== Mesocricetus auratus Gosr2 – Golgi SNAP receptor complex member 2 isoform X2 ==

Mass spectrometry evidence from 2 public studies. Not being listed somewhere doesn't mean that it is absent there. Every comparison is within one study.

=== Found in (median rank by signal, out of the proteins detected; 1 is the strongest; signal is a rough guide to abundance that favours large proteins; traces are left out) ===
- BHK-21 cells | no. 2200 of 7000 (1 study)
- inferior colliculus | no. 3200 of 5000 (1 study)

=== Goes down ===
- 4 °C cold exposure vs 37 °C — hamster BHK-21 fibroblast cells — 1.5× (n=4)